Title: Protein abundance in Saccharomyces cerevisiae cells measured by TMT 2-plex with multinotch MS3 (1 to 446 of 2233)

Baker's yeast cells were lysed, digested with trypsin, labelled with a two-channel tandem mass tag and analysed by multinotch MS3. The run was designed to test how precisely isobaric tags quantify peptides in work on the yeast heat shock response, in which cells are shifted from 25 °C to 37 °C. Heat shock induces chaperones such as the Hsp70s, Hsp90 and Hsp104, which refold or disaggregate proteins damaged by the temperature rise.

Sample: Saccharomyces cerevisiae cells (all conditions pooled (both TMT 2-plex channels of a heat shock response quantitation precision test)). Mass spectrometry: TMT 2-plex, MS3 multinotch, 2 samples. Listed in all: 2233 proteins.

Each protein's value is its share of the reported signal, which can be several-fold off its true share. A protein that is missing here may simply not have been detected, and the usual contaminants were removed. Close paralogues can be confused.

1. ENO2, Enolase 2: 1.3%
2. TDH3, Glyceraldehyde-3-phosphate dehydrogenase 3: 1.1%
3. SSA1, Heat shock protein SSA1: 1.1%
4. CDC19, Pyruvate kinase 1: 1%
5. HSC82, ATP-dependent molecular chaperone HSC82: 0.82%
6. PGK1, Phosphoglycerate kinase: 0.77%
7. PDC1, Pyruvate decarboxylase isozyme 1: 0.71%
8. SSB2, Ribosome-associated molecular chaperone SSB2: 0.66%
9. YEF3, Elongation factor 3A: 0.62%
10. FAS2, Fatty acid synthase subunit alpha: 0.6%
11. TEF1, Elongation factor 1-alpha: 0.6%
12. ADH1, Alcohol dehydrogenase 1: 0.56%
13. HSP104, Heat shock protein 104: 0.54%
14. EFT1, Elongation factor 2: 0.53%
15. HSP60, Heat shock protein 60, mitochondrial: 0.5%
16. URA2, Multifunctional protein URA2: 0.46%
17. SSC1, Import motor subunit, mitochondrial: 0.45%
18. GPM1, Phosphoglycerate mutase 1: 0.45%
19. STI1, Heat shock protein STI1: 0.44%
20. SSE1, Heat shock protein homolog SSE1: 0.44%
21. FAS1, Fatty acid synthase subunit beta: 0.43%
22. VMA1, V-type proton ATPase catalytic subunit A: 0.41%
23. ACC1, Acetyl-CoA carboxylase: 0.41%
24. ALD6, Magnesium-activated aldehyde dehydrogenase, cytosolic: 0.38%
25. PAB1, Polyadenylate-binding protein, cytoplasmic and nuclear: 0.36%
26. CDC60, Leucine--tRNA ligase, cytoplasmic: 0.36%
27. RPL8B, Large ribosomal subunit protein eL8B: 0.36%
28. ACT1, Actin: 0.35%
29. ACO1, Aconitate hydratase, mitochondrial: 0.35%
30. PFK1, ATP-dependent 6-phosphofructokinase subunit alpha: 0.35%
31. SCP160, Protein SCP160: 0.35%
32. ALA1, Alanine--tRNA ligase, mitochondrial: 0.33%
33. HXK2, Hexokinase-2: 0.33%
34. GRS1, Glycine--tRNA ligase 1, mitochondrial: 0.32%
35. KAR2, Endoplasmic reticulum chaperone BiP: 0.32%
36. STM1, Suppressor protein STM1: 0.32%
37. FBA1, Fructose-bisphosphate aldolase: 0.32%
38. GUS1, Glutamate--tRNA ligase, cytoplasmic: 0.31%
39. ILS1, Isoleucine--tRNA ligase, cytoplasmic: 0.31%
40. CDC48, Cell division control protein 48: 0.3%
41. VAS1, Valine--tRNA ligase, mitochondrial: 0.3%
42. MET6, 5-methyltetrahydropteroyltriglutamate--homocysteine methyltransferase: 0.29%
43. RPG1, Eukaryotic translation initiation factor 3 subunit A: 0.29%
44. PMA1/PMA2, Plasma membrane ATPase 1: 0.28%
45. PGI1, Glucose-6-phosphate isomerase: 0.28%
46. LEU1, 3-isopropylmalate dehydratase: 0.28%
47. SSA4, Heat shock protein SSA4: 0.27%
48. SAH1, Adenosylhomocysteinase: 0.27%
49. TIF1, ATP-dependent RNA helicase eIF4A: 0.26%
50. GND1, 6-phosphogluconate dehydrogenase, decarboxylating 1: 0.26%
51. KRS1, Lysine--tRNA ligase, cytoplasmic: 0.26%
52. TAL1, Transaldolase: 0.25%
53. PDR5, Pleiotropic ABC efflux transporter of multiple drugs: 0.25%
54. TY1B-OL/TY1B-ER1/TY1B-ML2/…, Transposon Ty1-OL Gag-Pol polyprotein: 0.25%
55. GDH1, NADP-specific glutamate dehydrogenase 1: 0.25%
56. RPL3, Large ribosomal subunit protein uL3: 0.25%
57. SHM2, Serine hydroxymethyltransferase, cytosolic: 0.25%
58. PDI1, Protein disulfide-isomerase: 0.25%
59. UBA1, Ubiquitin-activating enzyme E1 1: 0.24%
60. ILV5, Ketol-acid reductoisomerase, mitochondrial: 0.24%
61. PFK2, ATP-dependent 6-phosphofructokinase subunit beta: 0.24%
62. GCN1, eIF-2-alpha kinase activator GCN1: 0.24%
63. GLN4, Glutamine--tRNA ligase: 0.24%
64. LYS20, Homocitrate synthase, cytosolic isozyme: 0.24%
65. KAP123, Importin subunit beta-4: 0.23%
66. RPL6B, Large ribosomal subunit protein eL6B: 0.23%
67. SSA2, Heat shock protein SSA2: 0.23%
68. BMH1, Protein BMH1: 0.23%
69. TPI1, Triosephosphate isomerase: 0.22%
70. RRP5, rRNA biogenesis protein RRP5: 0.22%
71. APE2, Aminopeptidase 2, mitochondrial: 0.22%
72. RPS7B, Small ribosomal subunit protein eS7B: 0.22%
73. NEW1, [NU+] prion formation protein 1: 0.21%
74. SES1, Serine--tRNA ligase, cytoplasmic: 0.21%
75. CPR1, Peptidyl-prolyl cis-trans isomerase: 0.21%
76. RPL16B, Large ribosomal subunit protein uL13B: 0.2%
77. OYE2, NADPH dehydrogenase 2: 0.2%
78. TSA1, Peroxiredoxin TSA1: 0.2%
79. IPP1, Inorganic pyrophosphatase: 0.2%
80. RPS3, Small ribosomal subunit protein uS3: 0.2%
81. RPS31/UBI4, Ubiquitin-ribosomal protein eS31 fusion protein: 0.2%
82. RPS1B, Small ribosomal subunit protein eS1B: 0.2%
83. ADE6, Phosphoribosylformylglycinamidine synthase: 0.2%
84. CHC1, Clathrin heavy chain: 0.2%
85. TKL1, Transketolase 1: 0.2%
86. RPL4A, Large ribosomal subunit protein uL4A: 0.2%
87. RPL1B/RPL1A, Large ribosomal subunit protein uL1B: 0.2%
88. THS1, Threonine--tRNA ligase, cytoplasmic: 0.2%
89. YHR020W, Putative proline--tRNA ligase YHR020W: 0.19%
90. ASC1, Small ribosomal subunit protein RACK1: 0.19%
91. ADE3, C-1-tetrahydrofolate synthase, cytoplasmic: 0.19%
92. HSP26, Heat shock protein 26: 0.19%
93. GPP1, Glycerol-1-phosphate phosphohydrolase 1: 0.19%
94. RPS4B/RPS4A, Small ribosomal subunit protein eS4B: 0.19%
95. RPS6B/RPS6A, Small ribosomal subunit protein eS6B: 0.19%
96. HSP12, 12 kDa heat shock protein: 0.19%
97. SSZ1, Ribosome-associated complex subunit SSZ1: 0.19%
98. CYS4, Cystathionine beta-synthase: 0.19%
99. BFR1, Nuclear segregation protein BFR1: 0.18%
100. SOD1, Superoxide dismutase [Cu-Zn]: 0.18%
101. MES1, Methionine--tRNA ligase, cytoplasmic: 0.18%
102. DPS1, Aspartate--tRNA ligase, cytoplasmic: 0.18%
103. ERG6, Sterol 24-C-methyltransferase ERG6: 0.18%
104. RPL19B/RPL19A, Large ribosomal subunit protein eL19: 0.18%
105. YNL247W, Cysteine--tRNA ligase: 0.18%
106. VMA2, V-type proton ATPase subunit B: 0.18%
107. DED81, Asparagine--tRNA ligase, cytoplasmic: 0.18%
108. RPP0, Large ribosomal subunit protein uL10: 0.18%
109. RPL13B, Large ribosomal subunit protein eL13B: 0.18%
110. SEC53, Phosphomannomutase: 0.18%
111. RPL32, Large ribosomal subunit protein eL32: 0.18%
112. HXK1, Hexokinase-1: 0.18%
113. ADE57, Bifunctional purine biosynthetic protein ADE5,7: 0.18%
114. VTC4, Vacuolar transporter chaperone complex subunit 4: 0.18%
115. RPS19B/RPS19A, Small ribosomal subunit protein eS19B: 0.18%
116. RPL16A, Large ribosomal subunit protein uL13A: 0.18%
117. YDR341C, Arginine--tRNA ligase, cytoplasmic: 0.18%
118. OLA1, Obg-like ATPase 1: 0.18%
119. ILV3, Dihydroxy-acid dehydratase, mitochondrial: 0.18%
120. XRN1, 5'-3' exoribonuclease 1: 0.17%
121. ZUO1, Zuotin: 0.17%
122. GLK1, Glucokinase-1: 0.17%
123. CLU1, Clustered mitochondria protein 1: 0.17%
124. SGT2, Small glutamine-rich tetratricopeptide repeat-containing protein 2: 0.17%
125. VMA4, V-type proton ATPase subunit E: 0.17%
126. ASN1, Asparagine synthetase [glutamine-hydrolyzing] 1: 0.17%
127. YHB1, Flavohemoprotein: 0.17%
128. RPL20B/RPL20A, Large ribosomal subunit protein eL20B: 0.17%
129. RPL9B, Large ribosomal subunit protein uL6B: 0.16%
130. CPR6, Peptidyl-prolyl cis-trans isomerase CPR6: 0.16%
131. ADK1, Adenylate kinase: 0.16%
132. TMA19, Translationally-controlled tumor protein homolog: 0.16%
133. RPS17B/RPS17A, Small ribosomal subunit protein eS17B: 0.16%
134. RPS9B/RPS9A, Small ribosomal subunit protein uS4B: 0.16%
135. ARC1, tRNA-aminoacylation cofactor ARC1: 0.16%
136. DED1, ATP-dependent RNA helicase DED1: 0.15%
137. NOP56, Nucleolar protein 56: 0.15%
138. TRP5, Tryptophan synthase: 0.15%
139. ABP1, Actin-binding protein: 0.15%
140. AHP1, Peroxiredoxin AHP1: 0.15%
141. DLD3, D-2-hydroxyglutarate--pyruvate transhydrogenase DLD3: 0.15%
142. PYC1, Pyruvate carboxylase 1: 0.15%
143. ERG13, Hydroxymethylglutaryl-CoA synthase: 0.15%
144. RPS20, Small ribosomal subunit protein uS10: 0.15%
145. RPS18B/RPS18A, Small ribosomal subunit protein uS13B: 0.15%
146. HOM6, Homoserine dehydrogenase: 0.15%
147. ARO8, Aromatic/aminoadipate aminotransferase 1: 0.15%
148. DYS1, Deoxyhypusine synthase: 0.15%
149. DBP2, ATP-dependent RNA helicase DBP2: 0.15%
150. FUN12, Eukaryotic translation initiation factor 5B: 0.15%
151. YDJ1, Mitochondrial protein import protein MAS5: 0.15%
152. GLY1, Low specificity L-threonine aldolase: 0.15%
153. ACS2, Acetyl-coenzyme A synthetase 2: 0.15%
154. HIS4, Histidine biosynthesis trifunctional protein: 0.15%
155. RPL31A, Large ribosomal subunit protein eL31A: 0.15%
156. GUA1, GMP synthase [glutamine-hydrolyzing]: 0.14%
157. FRS1, Phenylalanine--tRNA ligase beta subunit: 0.14%
158. RNR4, Ribonucleoside-diphosphate reductase small chain 2: 0.14%
159. RPL12B/RPL12A, Large ribosomal subunit protein uL11B: 0.14%
160. IDH1, Isocitrate dehydrogenase [NAD] subunit 1, mitochondrial: 0.14%
161. POR1, Non-selective voltage-gated ion channel 1: 0.14%
162. ATP2, ATP synthase subunit beta, mitochondrial: 0.14%
163. RPS13, Small ribosomal subunit protein uS15: 0.14%
164. ATP1, ATP synthase subunit alpha, mitochondrial: 0.14%
165. RPL28, Large ribosomal subunit protein uL15: 0.14%
166. PSA1, Mannose-1-phosphate guanyltransferase: 0.14%
167. UGP1, UTP--glucose-1-phosphate uridylyltransferase: 0.14%
168. RPL10, Large ribosomal subunit protein uL16: 0.14%
169. ARO1, Pentafunctional AROM polypeptide: 0.14%
170. CCT8, T-complex protein 1 subunit theta: 0.14%
171. TDH2, Glyceraldehyde-3-phosphate dehydrogenase 2: 0.14%
172. ERG10, Acetyl-CoA acetyltransferase: 0.14%
173. ARB1, ABC transporter ATP-binding protein ARB1: 0.14%
174. TEF4, Elongation factor 1-gamma 2: 0.14%
175. RPN2, 26S proteasome regulatory subunit RPN2: 0.14%
176. GCD11, Eukaryotic translation initiation factor 2 subunit gamma: 0.14%
177. RPS14B, Small ribosomal subunit protein uS11B: 0.14%
178. COP1, Coatomer subunit alpha: 0.13%
179. PRT1, Eukaryotic translation initiation factor 3 subunit B: 0.13%
180. ADE17, Bifunctional purine biosynthesis protein ADE17: 0.13%
181. ERG20, Farnesyl pyrophosphate synthase: 0.13%
182. SIS1, Protein SIS1: 0.13%
183. ADE13, Adenylosuccinate lyase: 0.13%
184. RPS2, Small ribosomal subunit protein uS5: 0.13%
185. RPS11B/RPS11A, Small ribosomal subunit protein uS17B: 0.13%
186. LSP1, Sphingolipid long chain base-responsive protein LSP1: 0.13%
187. RPS5, Small ribosomal subunit protein uS7: 0.13%
188. RPS16B/RPS16A, Small ribosomal subunit protein uS9B: 0.13%
189. THR4, Threonine synthase: 0.13%
190. PIL1, Sphingolipid long chain base-responsive protein PIL1: 0.13%
191. SAC6, Fimbrin: 0.13%
192. DAK1, Dihydroxyacetone kinase 1: 0.13%
193. RPL2B/RPL2A, Large ribosomal subunit protein uL2B: 0.13%
194. CCT2, T-complex protein 1 subunit beta: 0.13%
195. GSP1/GSP2, GTP-binding nuclear protein GSP1/CNR1: 0.13%
196. RPL35B/RPL35A, Large ribosomal subunit protein uL29B: 0.13%
197. NCP1, NADPH--cytochrome P450 reductase: 0.13%
198. CYS3, Cystathionine gamma-lyase: 0.13%
199. TRP2, Anthranilate synthase component 1: 0.12%
200. TIF5, Eukaryotic translation initiation factor 5: 0.12%
201. RNR2, Ribonucleoside-diphosphate reductase small chain 1: 0.12%
202. RPL6A, Large ribosomal subunit protein eL6A: 0.12%
203. DUG1, Cys-Gly metallodipeptidase DUG1: 0.12%
204. TRR1, Thioredoxin reductase 1: 0.12%
205. RPL38, Large ribosomal subunit protein eL38: 0.12%
206. PMI40, Mannose-6-phosphate isomerase: 0.12%
207. RPL15A, Large ribosomal subunit protein eL15A: 0.12%
208. LPD1, Dihydrolipoyl dehydrogenase, mitochondrial: 0.12%
209. RPL36A, Large ribosomal subunit protein eL36A: 0.12%
210. VTC3, Vacuolar transporter chaperone 3 complex subunit 3: 0.12%
211. TIF4631, Eukaryotic initiation factor 4F subunit p150: 0.12%
212. TIF34, Eukaryotic translation initiation factor 3 subunit I: 0.12%
213. NSR1, Nuclear localization sequence-binding protein: 0.12%
214. RPL30, Large ribosomal subunit protein eL30: 0.12%
215. YMR099C, Glucose-6-phosphate 1-epimerase: 0.12%
216. HOM2, Aspartate-semialdehyde dehydrogenase: 0.12%
217. NCL1, Multisite-specific tRNA:(cytosine-C(5))-methyltransferase: 0.12%
218. TYS1, Tyrosine--tRNA ligase, cytoplasmic: 0.12%
219. SUP45, Eukaryotic peptide chain release factor subunit 1: 0.12%
220. RPL7A, Large ribosomal subunit protein uL30A: 0.12%
221. ZWF1, Glucose-6-phosphate 1-dehydrogenase: 0.12%
222. FRD1, Fumarate reductase 1: 0.12%
223. NIP1, Eukaryotic translation initiation factor 3 subunit C: 0.12%
224. ENO1, Enolase 1: 0.12%
225. ADE12, Adenylosuccinate synthetase: 0.11%
226. ZEO1, Protein ZEO1: 0.11%
227. SPF1, Endoplasmic reticulum transmembrane helix translocase: 0.11%
228. RPO21, DNA-directed RNA polymerase II subunit RPB1: 0.11%
229. RPS21A, Small ribosomal subunit protein eS21A: 0.11%
230. IMD4, Inosine-5'-monophosphate dehydrogenase 4: 0.11%
231. MMF1, Protein MMF1, mitochondrial: 0.11%
232. NUP2, Nucleoporin NUP2: 0.11%
233. PGM2, Phosphoglucomutase 2: 0.11%
234. GVP36, Protein GVP36: 0.11%
235. RPL23B/RPL23A, Large ribosomal subunit protein uL14B: 0.11%
236. CCT7, T-complex protein 1 subunit eta: 0.11%
237. ASN2, Asparagine synthetase [glutamine-hydrolyzing] 2: 0.11%
238. RTN1, Reticulon-like protein 1: 0.11%
239. RPL26B, Large ribosomal subunit protein uL24B: 0.11%
240. GLT1, Glutamate synthase [NADH]: 0.11%
241. GRE3, NADPH-dependent aldose reductase GRE3: 0.11%
242. APE3, Aminopeptidase Y: 0.11%
243. VMA13, V-type proton ATPase subunit H: 0.11%
244. BAT1, Branched-chain-amino-acid aminotransferase, mitochondrial: 0.11%
245. EDE1, EH domain-containing and endocytosis protein 1: 0.11%
246. ARO2, Chorismate synthase ARO2: 0.11%
247. HSP78, Heat shock protein 78, mitochondrial: 0.11%
248. QCR2, Cytochrome b-c1 complex subunit 2, mitochondrial: 0.11%
249. RPS24B/RPS24A, Small ribosomal subunit protein eS24B: 0.11%
250. FRS2, Phenylalanine--tRNA ligase alpha subunit: 0.11%
251. RPP2B, Large ribosomal subunit protein P2B: 0.11%
252. HSP10, 10 kDa heat shock protein, mitochondrial: 0.11%
253. TOM70, Mitochondrial import receptor subunit TOM70: 0.11%
254. SEC31, Protein transport protein SEC31: 0.11%
255. CAM1, Elongation factor 1-gamma 1: 0.1%
256. RPL14A, Large ribosomal subunit protein eL14A: 0.1%
257. ARF1, ADP-ribosylation factor 1: 0.1%
258. RPN1, 26S proteasome regulatory subunit RPN1: 0.1%
259. CPA2, Carbamoyl phosphate synthase arginine-specific large chain: 0.1%
260. SHM1, Serine hydroxymethyltransferase, mitochondrial: 0.1%
261. AAT2, Aspartate aminotransferase, cytoplasmic: 0.1%
262. CCT5, T-complex protein 1 subunit epsilon: 0.1%
263. FKS1/GSC2, 1,3-beta-glucan synthase component FKS1: 0.1%
264. TCP1, T-complex protein 1 subunit alpha: 0.1%
265. GFA1, Glutamine--fructose-6-phosphate aminotransferase [isomerizing]: 0.1%
266. VPH1, V-type proton ATPase subunit a, vacuolar isoform: 0.1%
267. SPE3, Spermidine synthase SPE3: 0.1%
268. APA1, Protein APA1: 0.1%
269. RPL18B/RPL18A, Large ribosomal subunit protein eL18B: 0.1%
270. ADO1, Adenosine kinase: 0.099%
271. EGD2, Nascent polypeptide-associated complex subunit alpha: 0.099%
272. TSL1, Trehalose synthase complex regulatory subunit TSL1: 0.099%
273. CCT3, T-complex protein 1 subunit gamma: 0.099%
274. SCS2, Vesicle-associated membrane protein-associated protein SCS2: 0.098%
275. RPS8B/RPS8A, Small ribosomal subunit protein eS8B: 0.098%
276. EGD1, Nascent polypeptide-associated complex subunit beta-1: 0.097%
277. TIF3, Eukaryotic translation initiation factor 4B: 0.097%
278. PUP2, Proteasome subunit alpha type-5: 0.097%
279. RPL24B, Large ribosomal subunit protein eL24B: 0.096%
280. WTM1, Transcriptional modulator WTM1: 0.096%
281. HSP82, ATP-dependent molecular chaperone HSP82: 0.096%
282. SUI2, Eukaryotic translation initiation factor 2 subunit alpha: 0.095%
283. PHO88, SRP-independent targeting protein 3: 0.095%
284. DPM1, Dolichol-phosphate mannosyltransferase: 0.095%
285. HYP2, Eukaryotic translation initiation factor 5A-1: 0.094%
286. ADE1, Phosphoribosylaminoimidazole-succinocarboxamide synthase: 0.093%
287. YDL124W, NADPH-dependent alpha-keto amide reductase: 0.093%
288. ADE2, Phosphoribosylaminoimidazole carboxylase: 0.093%
289. SUP35, Eukaryotic peptide chain release factor GTP-binding subunit: 0.093%
290. NPT1, Nicotinate phosphoribosyltransferase: 0.093%
291. RPS28A/RPS28B, Small ribosomal subunit protein eS28A: 0.092%
292. LYS9, Saccharopine dehydrogenase [NADP(+), L-glutamate-forming]: 0.092%
293. RPL27B/RPL27A, Large ribosomal subunit protein eL27B: 0.092%
294. RPL25, Large ribosomal subunit protein uL23: 0.091%
295. ILV2, Acetolactate synthase catalytic subunit, mitochondrial: 0.091%
296. PYP1, Polyol phosphate phosphatase PYP1: 0.091%
297. MRP8, Uncharacterized protein MRP8: 0.091%
298. SEC24, Protein transport protein SEC24: 0.091%
299. YPR1, Aldehyde reductase YPR1: 0.09%
300. NOP58, Nucleolar protein 58: 0.089%
301. PEP4, Saccharopepsin: 0.089%
302. RPS15, Small ribosomal subunit protein uS19: 0.088%
303. SAM2, S-adenosylmethionine synthase 2: 0.088%
304. ERG11, Lanosterol 14-alpha demethylase CYP51: 0.088%
305. SEC21, Coatomer subunit gamma: 0.087%
306. VMA5, V-type proton ATPase subunit C: 0.087%
307. MDH1, Malate dehydrogenase, mitochondrial: 0.087%
308. FUM1, Fumarate hydratase, mitochondrial: 0.087%
309. PDA1, Pyruvate dehydrogenase E1 component subunit alpha, mitochondrial: 0.086%
310. SER1, Phosphoserine aminotransferase: 0.086%
311. TPM1, Tropomyosin-1: 0.086%
312. POL30, Proliferating cell nuclear antigen: 0.086%
313. ARO4, Phospho-2-dehydro-3-deoxyheptonate aldolase, tyrosine-inhibited: 0.085%
314. ARX1, Probable metalloprotease ARX1: 0.085%
315. EIS1, Eisosome protein 1: 0.085%
316. NOP1, rRNA 2'-O-methyltransferase fibrillarin: 0.085%
317. RPL21A/RPL21B, Large ribosomal subunit protein eL21A: 0.085%
318. HCR1, Eukaryotic translation initiation factor 3 subunit J: 0.084%
319. PHO11/PHO12, Acid phosphatase PHO11: 0.084%
320. BBC1, Myosin tail region-interacting protein MTI1: 0.084%
321. RPT2, 26S proteasome regulatory subunit 4 homolog: 0.084%
322. ALD4, Potassium-activated aldehyde dehydrogenase, mitochondrial: 0.084%
323. SEC26, Coatomer subunit beta: 0.083%
324. VPS1, Vacuolar protein sorting-associated protein 1: 0.083%
325. RPS22B/RPS22A, Small ribosomal subunit protein uS8B: 0.083%
326. RPL33A, Large ribosomal subunit protein eL33A: 0.083%
327. HTS1, Histidine--tRNA ligase, mitochondrial: 0.082%
328. CCT6, T-complex protein 1 subunit zeta: 0.082%
329. EMP47, Protein EMP47: 0.082%
330. ADH3, Alcohol dehydrogenase 3, mitochondrial: 0.082%
331. URA7, CTP synthase 1: 0.082%
332. FAA1, Long-chain-fatty-acid--CoA ligase 1: 0.082%
333. RPL5, Large ribosomal subunit protein uL18: 0.082%
334. EFB1, Elongation factor 1-beta: 0.082%
335. YRA1, RNA annealing protein YRA1: 0.082%
336. RPS10A/RPS10B, Small ribosomal subunit protein eS10A: 0.081%
337. RPN9, 26S proteasome regulatory subunit RPN9: 0.081%
338. SEC4, Ras-related protein SEC4: 0.081%
339. RPL34A/RPL34B, Large ribosomal subunit protein eL34A: 0.08%
340. LEU4, 2-isopropylmalate synthase: 0.08%
341. ADH6, NADP-dependent alcohol dehydrogenase 6: 0.08%
342. RPL11B/RPL11A, Large ribosomal subunit protein uL5B: 0.08%
343. SEC27, Coatomer subunit beta': 0.08%
344. LIA1, Deoxyhypusine hydroxylase: 0.079%
345. RVB1, RuvB-like protein 1: 0.079%
346. COF1, Cofilin: 0.079%
347. RPL43B/RPL43A, Large ribosomal subunit protein eL43B: 0.079%
348. SEC14, SEC14 cytosolic factor: 0.079%
349. HTB2/HTB1, Histone H2B.2: 0.079%
350. DBP5, ATP-dependent RNA helicase DBP5: 0.078%
351. ZPR1, Zinc finger chaperone ZPR1: 0.078%
352. RPL17A/RPL17B, Large ribosomal subunit protein uL22A: 0.078%
353. TUP1, General transcriptional corepressor TUP1: 0.077%
354. MLC1, Myosin light chain 1: 0.077%
355. SFA1, S-(hydroxymethyl)glutathione dehydrogenase: 0.076%
356. YRB1, Ran-specific GTPase-activating protein 1: 0.076%
357. NPL3, Serine/arginine (SR)-type shuttling mRNA binding protein NPL3: 0.076%
358. YMR226C, NADP-dependent 3-hydroxy acid dehydrogenase: 0.076%
359. WRS1, Tryptophan--tRNA ligase, cytoplasmic: 0.076%
360. SUB2, ATP-dependent RNA helicase SUB2: 0.075%
361. AHA1, Hsp90 co-chaperone AHA1: 0.075%
362. TDH1, Glyceraldehyde-3-phosphate dehydrogenase 1: 0.075%
363. HIS1, ATP phosphoribosyltransferase: 0.075%
364. PAN1, Actin cytoskeleton-regulatory complex protein PAN1: 0.075%
365. MTC1, Maintenance of telomere capping protein 1: 0.075%
366. UTP10, U3 small nucleolar RNA-associated protein 10: 0.074%
367. MTR4, ATP-dependent RNA helicase DOB1: 0.074%
368. PRO3, Pyrroline-5-carboxylate reductase: 0.074%
369. BGL2, Glucan 1,3-beta-glucosidase: 0.074%
370. RPN7, 26S proteasome regulatory subunit RPN7: 0.074%
371. TRX2, Thioredoxin-2: 0.074%
372. RNR1, Ribonucleoside-diphosphate reductase large chain 1: 0.074%
373. SER33, D-3-phosphoglycerate dehydrogenase 2: 0.074%
374. ARO7, Chorismate mutase: 0.074%
375. CAR2, Ornithine aminotransferase: 0.073%
376. CMD1, Calmodulin: 0.073%
377. NOP13, Nucleolar protein 13: 0.073%
378. NAT1, N-terminal acetyltransferase A complex subunit NAT1: 0.073%
379. GET3, ATPase GET3: 0.073%
380. SBP1, Single-stranded nucleic acid-binding protein: 0.072%
381. GAS1, 1,3-beta-glucanosyltransferase GAS1: 0.072%
382. GCS1, ADP-ribosylation factor GTPase-activating protein GCS1: 0.072%
383. RPN12, 26S proteasome regulatory subunit RPN12: 0.071%
384. RVB2, RuvB-like protein 2: 0.071%
385. SUI3, Eukaryotic translation initiation factor 2 subunit beta: 0.071%
386. RVS161, Reduced viability upon starvation protein 161: 0.071%
387. PDR16, Phosphatidylinositol transfer protein PDR16: 0.071%
388. LYS12, Homoisocitrate dehydrogenase, mitochondrial: 0.071%
389. BCY1, cAMP-dependent protein kinase regulatory subunit: 0.071%
390. MRH1, Protein MRH1: 0.071%
391. SSD1, Protein SSD1: 0.071%
392. RPT1, 26S proteasome regulatory subunit 7 homolog: 0.071%
393. RPL37A, Large ribosomal subunit protein eL37A: 0.07%
394. GLR1, Glutathione reductase: 0.07%
395. GPD1, Glycerol-3-phosphate dehydrogenase [NAD(+)] 1: 0.07%
396. SEC13, Protein transport protein SEC13: 0.07%
397. NOP2, 25S rRNA (cytosine(2870)-C(5))-methyltransferase: 0.07%
398. SEC23, Protein transport protein SEC23: 0.069%
399. RLI1, Translation initiation factor RLI1: 0.069%
400. KES1, Oxysterol-binding protein homolog 4: 0.069%
401. FPR1, FK506-binding protein 1: 0.069%
402. SEC7, ADP-ribosylation factor guanine nucleotide-exchange factor SEC7: 0.068%
403. MLP1, Protein MLP1: 0.068%
404. SAC1, Phosphatidylinositol-3-phosphatase SAC1: 0.068%
405. MIS1, C-1-tetrahydrofolate synthase, mitochondrial: 0.068%
406. RPS7A, Small ribosomal subunit protein eS7A: 0.067%
407. BAT2, Branched-chain-amino-acid aminotransferase, cytosolic: 0.067%
408. KGD1, 2-oxoglutarate dehydrogenase, mitochondrial: 0.067%
409. IDP1, Isocitrate dehydrogenase [NADP], mitochondrial: 0.067%
410. YPT1, GTP-binding protein YPT1: 0.067%
411. GGA2, ADP-ribosylation factor-binding protein GGA2: 0.067%
412. RPL22A, Large ribosomal subunit protein eL22A: 0.067%
413. LYS2, L-2-aminoadipate reductase: 0.066%
414. ADE16, Bifunctional purine biosynthesis protein ADE16: 0.066%
415. TPS2, Trehalose-phosphatase: 0.066%
416. SRV2, Adenylyl cyclase-associated protein: 0.065%
417. PRE8, Proteasome subunit alpha type-2: 0.065%
418. RPT4, 26S proteasome subunit RPT4: 0.065%
419. MBF1, Multiprotein-bridging factor 1: 0.065%
420. DHH1, ATP-dependent RNA helicase DHH1: 0.065%
421. SEC18, Vesicular-fusion protein SEC18: 0.064%
422. RPT5, 26S proteasome regulatory subunit 6A: 0.064%
423. IDH2, Isocitrate dehydrogenase [NAD] subunit 2, mitochondrial: 0.064%
424. HRI1, Protein HRI1: 0.063%
425. SSE2, Heat shock protein homolog SSE2: 0.063%
426. SPT6, Transcription elongation factor SPT6: 0.063%
427. CDC37, Hsp90 co-chaperone Cdc37: 0.063%
428. LSB3, LAS seventeen-binding protein 3: 0.063%
429. FUR1, Uracil phosphoribosyltransferase: 0.063%
430. EBP2, rRNA-processing protein EBP2: 0.062%
431. PPT1, Serine/threonine-protein phosphatase T: 0.062%
432. AAP1, Alanine/arginine aminopeptidase: 0.062%
433. CDC33, Eukaryotic translation initiation factor 4E: 0.062%
434. YNK1, Nucleoside diphosphate kinase: 0.062%
435. MVD1, Diphosphomevalonate decarboxylase: 0.062%
436. TIF11, Eukaryotic translation initiation factor 1A: 0.062%
437. RNA1, Ran GTPase-activating protein 1: 0.061%
438. TPS1, Alpha,alpha-trehalose-phosphate synthase [UDP-forming] 56 kDa subunit: 0.061%
439. YPT31, GTP-binding protein YPT31/YPT8: 0.061%
440. LAT1, Dihydrolipoyllysine-residue acetyltransferase component of pyruvate dehydrogenase complex, mitochondrial: 0.061%
441. RPT6, 26S proteasome regulatory subunit 8 homolog: 0.061%
442. HAS1, ATP-dependent RNA helicase HAS1: 0.061%
443. NMA111, Pro-apoptotic serine protease NMA111: 0.061%
444. YPT52, GTP-binding protein YPT52: 0.06%
445. PIM1, Lon protease homolog, mitochondrial: 0.06%
446. PUF6, Pumilio homology domain family member 6: 0.06%

Glycolytic and fermentative enzymes (enolase, glyceraldehyde-3-phosphate dehydrogenase, pyruvate kinase, phosphoglycerate kinase, pyruvate decarboxylase, alcohol dehydrogenase) lead the list, as expected for yeast growing on glucose. Chaperones are prominent, including Ssa1, Hsc82, Hsp104, Sti1, Sse1 and the strongly heat-inducible Ssa4, so heat-shocked cells may contribute to the material. Large multidomain proteins such as fatty acid synthase, acetyl-CoA carboxylase and several tRNA ligases rank high, while small ribosomal proteins rank lower than their usual abundance, which suggests that summed reporter signal favours larger proteins. Values are each protein's share of the total measured signal, not absolute amounts.